**Bos taurus PRSS23 Serine protease 23**

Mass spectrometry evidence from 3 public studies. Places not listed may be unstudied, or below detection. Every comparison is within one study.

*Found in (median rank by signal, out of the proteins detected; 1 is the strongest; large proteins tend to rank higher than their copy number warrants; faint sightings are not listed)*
- milk	rank 160 of 410 (2 studies, 99 to 220)
- milk (Bos mutus with Bos taurus)	rank 280 of 410 (1 study)
- cottage cheese (microbial community with Bos taurus)	rank 450 of 700 (1 study)
- Brie cheese (microbial community with Bos taurus)	rank 950 of 1400 (1 study)
- myoblasts	rank 3200 of 4800 (1 study)